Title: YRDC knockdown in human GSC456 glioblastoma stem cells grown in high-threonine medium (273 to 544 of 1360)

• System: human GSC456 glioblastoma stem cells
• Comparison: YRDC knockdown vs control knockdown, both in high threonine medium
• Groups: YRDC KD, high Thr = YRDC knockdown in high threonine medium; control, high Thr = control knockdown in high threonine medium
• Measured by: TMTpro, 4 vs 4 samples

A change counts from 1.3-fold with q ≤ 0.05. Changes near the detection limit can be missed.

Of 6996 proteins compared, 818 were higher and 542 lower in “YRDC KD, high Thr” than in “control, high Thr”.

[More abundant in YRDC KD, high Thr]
• ITGA2  1.9×, 4/4 agree
• NGEF  1.9×, 4/4 agree
• PPP1R18  1.9×, 4/4 agree
• CCNE2  1.8×, 4/4 agree
• NDUFB8  1.8×, 4/4 agree
• FAM114A1  1.8×, 4/4 agree
• MAPK11  1.8×, 4/4 agree
• ANXA5  1.8×, 4/4 agree
• NDUFB7  1.8×, 4/4 agree
• THBS2  1.8×, 4/4 agree
• MYOF  1.8×, 4/4 agree
• SAMHD1  1.8×, 4/4 agree
• CA2  1.8×, 4/4 agree
• OSBP2  1.8×, 4/4 agree
• ARSD  1.8×, 4/4 agree
• NDUFS5  1.8×, 4/4 agree
• RIGI  1.8×, 4/4 agree
• SLC26A11  1.8×, 4/4 agree
• H1-0  1.8×, 4/4 agree
• BMERB1  1.8×, 4/4 agree
• ITGA7  1.8×, 4/4 agree
• TGFBI  1.8×, 4/4 agree
• FDXR  1.8×, 4/4 agree
• PGPEP1  1.8×, 4/4 agree
• SDC2  1.8×, 4/4 agree
• CHRM3  1.8×, 4/4 agree
• SORL1  1.8×, 4/4 agree
• CEMIP  1.8×, 4/4 agree
• CHP1  1.8×, 4/4 agree
• SEPTIN3  1.8×, 4/4 agree
• HLA-C  1.8×, 4/4 agree
• GGH  1.8×, 4/4 agree
• FBLL1  1.8×, 4/4 agree
• NACAD  1.8×, 4/4 agree
• CACNA2D1  1.8×, 4/4 agree
• IFIT3  1.8×, 4/4 agree
• PHACTR2  1.8×, 4/4 agree
• UBASH3B  1.8×, 4/4 agree
• FGF2  1.8×, 4/4 agree
• S100A1  1.8×, 4/4 agree
• TJP2  1.8×, 4/4 agree
• GRN  1.8×, 4/4 agree
• ANXA2  1.8×, 4/4 agree
• COX5B  1.8×, 4/4 agree
• HMGA1  1.8×, 4/4 agree
• HMGN3  1.8×, 4/4 agree
• LMF2  1.8×, 4/4 agree
• TMEM63A  1.8×, 4/4 agree
• UPP1  1.7×, 4/4 agree
• CASP3  1.7×, 4/4 agree
• SYN1  1.7×, 4/4 agree
• ETHE1  1.7×, 4/4 agree
• H3-7  1.7×, 4/4 agree
• TCEAL3  1.7×, 4/4 agree
• MID1  1.7×, 4/4 agree
• L1RE1  1.7×, 4/4 agree
• CAMK2D  1.7×, 4/4 agree
• RAB6B  1.7×, 4/4 agree
• PYGM  1.7×, 4/4 agree
• ATOX1  1.7×, 4/4 agree
• CCDC92  1.7×, 4/4 agree
• ABAT  1.7×, 4/4 agree
• RHBDD3  1.7×, 4/4 agree
• ARHGEF6  1.7×, 4/4 agree
• C4B  1.7×, 4/4 agree
• GNG7  1.7×, 4/4 agree
• MAOB  1.7×, 4/4 agree
• TIGAR  1.7×, 4/4 agree
• UQCRB  1.7×, 4/4 agree
• PLBD2  1.7×, 4/4 agree
• SDSL  1.7×, 4/4 agree
• TIMP1  1.7×, 4/4 agree
• SCD5  1.7×, 4/4 agree
• PLAT  1.7×, 4/4 agree
• NADSYN1  1.7×, 4/4 agree
• NCEH1  1.7×, 4/4 agree
• SERPINB8  1.7×, 4/4 agree
• PNPLA8  1.7×, 4/4 agree
• PITPNC1  1.7×, 4/4 agree
• ASAH1  1.7×, 4/4 agree
• SAMD9  1.7×, 4/4 agree
• LZTS1  1.7×, 4/4 agree
• ERAP1  1.7×, 4/4 agree
• SEC14L3  1.7×, 4/4 agree
• NDUFA12  1.7×, 4/4 agree
• PSMB10  1.7×, 4/4 agree
• PLS3  1.7×, 4/4 agree
• PYGB  1.7×, 4/4 agree
• SNTA1  1.7×, 4/4 agree
• MBD1  1.7×, 4/4 agree
• MGST3  1.7×, 4/4 agree
• NME3  1.7×, 4/4 agree
• PSMB8  1.7×, 4/4 agree
• VIM  1.7×, 4/4 agree
• MT1X  1.7×, 4/4 agree
• AKAP12  1.7×, 4/4 agree
• IKBIP  1.7×, 4/4 agree
• NRGN  1.7×, 4/4 agree
• SMPDL3A  1.7×, 4/4 agree
• PLGRKT  1.7×, 4/4 agree
• NDUFC2  1.7×, 4/4 agree
• SDK1  1.7×, 4/4 agree
• NDUFB3  1.7×, 4/4 agree
• VDAC3  1.7×, 4/4 agree
• SDC4  1.7×, 4/4 agree
• H1-3  1.7×, 4/4 agree
• COX7B  1.7×, 4/4 agree
• B4GALNT1  1.7×, 4/4 agree
• FAS  1.7×, 4/4 agree
• BCAT2  1.7×, 4/4 agree
• TAPBP  1.7×, 4/4 agree
• NMI  1.6×, 4/4 agree
• NDUFA7  1.6×, 4/4 agree
• SDF2  1.6×, 4/4 agree
• IFI16  1.6×, 4/4 agree
• SH3PXD2B  1.6×, 4/4 agree
• SRPX  1.6×, 4/4 agree
• RFFL  1.6×, 4/4 agree
• LIMD2  1.6×, 4/4 agree
• TSPAN14  1.6×, 4/4 agree
• TP53I3  1.6×, 4/4 agree
• SERPINE2  1.6×, 4/4 agree
• SIPA1L1  1.6×, 4/4 agree
• CD109  1.6×, 4/4 agree
• TOLLIP  1.6×, 4/4 agree
• AGPAT3  1.6×, 4/4 agree
• HECW2  1.6×, 4/4 agree
• SYTL4  1.6×, 4/4 agree
• EZR  1.6×, 4/4 agree
• EOGT  1.6×, 4/4 agree
• ANXA4  1.6×, 4/4 agree
• MAVS  1.6×, 4/4 agree
• ACTN1  1.6×, 4/4 agree
• HSPA4L  1.6×, 4/4 agree
• PALM2AKAP2  1.6×, 4/4 agree
• APOBEC3C  1.6×, 4/4 agree

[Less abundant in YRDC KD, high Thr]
• CCNB1  1.5×, 4/4 agree
• RAD51B  1.5×, 4/4 agree
• RAPGEF5  1.5×, 4/4 agree
• FCHSD2  1.5×, 4/4 agree
• LBR  1.5×, 4/4 agree
• CHD7  1.5×, 4/4 agree
• SBNO1  1.5×, 4/4 agree
• HSD17B7  1.5×, 4/4 agree
• SLC29A1  1.5×, 4/4 agree
• TBL1X  1.5×, 4/4 agree
• CBFB  1.5×, 4/4 agree
• AURKA  1.5×, 4/4 agree
• KDM5C  1.5×, 4/4 agree
• NOB1  1.5×, 4/4 agree
• SNRNP48  1.5×, 4/4 agree
• EIF4EBP1  1.5×, 4/4 agree
• BUD23  1.5×, 4/4 agree
• ARL6IP4  1.5×, 4/4 agree
• SLC19A1  1.5×, 4/4 agree
• GRPEL2  1.5×, 4/4 agree
• POLRMT  1.5×, 4/4 agree
• PRIM2  1.5×, 4/4 agree
• UBE2S  1.5×, 4/4 agree
• ASMTL  1.5×, 4/4 agree
• PPAT  1.5×, 4/4 agree
• POLR3D  1.5×, 4/4 agree
• HSP90AA4P  1.5×, 4/4 agree
• CFDP1  1.5×, 4/4 agree
• C14orf119  1.5×, 4/4 agree
• ZC3HAV1L  1.5×, 4/4 agree
• DNAH5  1.5×, 4/4 agree
• PARP2  1.5×, 4/4 agree
• NOPCHAP1  1.5×, 4/4 agree
• ACBD7  1.5×, 4/4 agree
• SNAPC2  1.5×, 4/4 agree
• SRPK1  1.5×, 4/4 agree
• SAYSD1  1.5×, 4/4 agree
• RAPGEF6  1.5×, 4/4 agree
• CCDC167  1.5×, 4/4 agree
• MVD  1.5×, 4/4 agree
• POLR3A  1.5×, 4/4 agree
• GEMIN5  1.5×, 4/4 agree
• FANCA  1.5×, 4/4 agree
• CLNS1A  1.5×, 4/4 agree
• HMCES  1.5×, 4/4 agree
• POLD3  1.5×, 4/4 agree
• PTCD2  1.5×, 4/4 agree
• CUEDC2  1.5×, 4/4 agree
• PUS7  1.5×, 4/4 agree
• DES  1.5×, 4/4 agree
• ANLN  1.5×, 4/4 agree
• RRM2  1.5×, 4/4 agree
• GNL3  1.5×, 4/4 agree
• NDC1  1.5×, 4/4 agree
• NHERF2  1.5×, 4/4 agree
• MLF2  1.5×, 4/4 agree
• GINS1  1.5×, 4/4 agree
• POLR1B  1.5×, 4/4 agree
• SPOUT1  1.5×, 4/4 agree
• ANKRD27  1.5×, 4/4 agree
• SERF2  1.5×, 4/4 agree
• SLC3A2  1.5×, 4/4 agree
• CDC42EP1  1.5×, 4/4 agree
• METTL5  1.5×, 4/4 agree
• NARF  1.5×, 4/4 agree
• TRUB2  1.5×, 4/4 agree
• FLT4  1.5×, 4/4 agree
• TMPO  1.5×, 4/4 agree
• AAAS  1.5×, 4/4 agree
• GINS2  1.5×, 4/4 agree
• RAD18  1.5×, 4/4 agree
• A0A3B3ITS5, DNA polymerase alpha subunit B  1.5×, 4/4 agree
• WWP2  1.5×, 4/4 agree
• NR2C2  1.5×, 4/4 agree
• DNAJB6  1.5×, 4/4 agree
• NCOA3  1.5×, 4/4 agree
• KIF11  1.5×, 4/4 agree
• IMPDH2  1.5×, 4/4 agree
• MDN1  1.5×, 4/4 agree
• EEF2K  1.5×, 4/4 agree
• ZNF8  1.5×, 4/4 agree
• RBMXL1  1.5×, 4/4 agree
• WDR89  1.5×, 4/4 agree
• TCOF1  1.5×, 4/4 agree
• TYMS  1.4×, 4/4 agree
• NAF1  1.4×, 4/4 agree
• AGTPBP1  1.4×, 4/4 agree
• CHORDC1  1.4×, 4/4 agree
• CTU2  1.4×, 4/4 agree
• GINS4  1.4×, 4/4 agree
• POLR3B  1.4×, 4/4 agree
• DUS2  1.4×, 4/4 agree
• DDI2  1.4×, 4/4 agree
• BRD7  1.4×, 4/4 agree
• RNF220  1.4×, 4/4 agree
• DDX55  1.4×, 4/4 agree
• ZMYM1  1.4×, 4/4 agree
• RNF5  1.4×, 4/4 agree
• COX18  1.4×, 4/4 agree
• HAUS8  1.4×, 4/4 agree
• INO80C  1.4×, 4/4 agree
• POLA1  1.4×, 4/4 agree
• HMBOX1  1.4×, 4/4 agree
• PAWR  1.4×, 4/4 agree
• RASA3  1.4×, 4/4 agree
• TCF12  1.4×, 4/4 agree
• TRMT6  1.4×, 4/4 agree
• MYBBP1A  1.4×, 4/4 agree
• MITD1  1.4×, 4/4 agree
• WDR12  1.4×, 4/4 agree
• CENPH  1.4×, 4/4 agree
• DNAJC2  1.4×, 4/4 agree
• DPH2  1.4×, 4/4 agree
• CHML  1.4×, 4/4 agree
• NOLC1  1.4×, 4/4 agree
• ACACA  1.4×, 4/4 agree
• DCAF1  1.4×, 4/4 agree
• RPAP2  1.4×, 4/4 agree
• ARID2  1.4×, 4/4 agree
• ZC3H15  1.4×, 4/4 agree
• TSEN34  1.4×, 4/4 agree
• NUSAP1  1.4×, 4/4 agree
• BYSL  1.4×, 4/4 agree
• BCL7A  1.4×, 4/4 agree
• C19orf53  1.4×, 4/4 agree
• MARCKS  1.4×, 4/4 agree
• PFKM  1.4×, 4/4 agree
• KMT2A  1.4×, 4/4 agree
• UBE2G2  1.4×, 4/4 agree
• POLD1  1.4×, 4/4 agree
• UBR2  1.4×, 4/4 agree
• LTV1  1.4×, 4/4 agree
• ASNS  1.4×, 4/4 agree
• UXT  1.4×, 4/4 agree
• RBM28  1.4×, 4/4 agree
• RFK  1.4×, 4/4 agree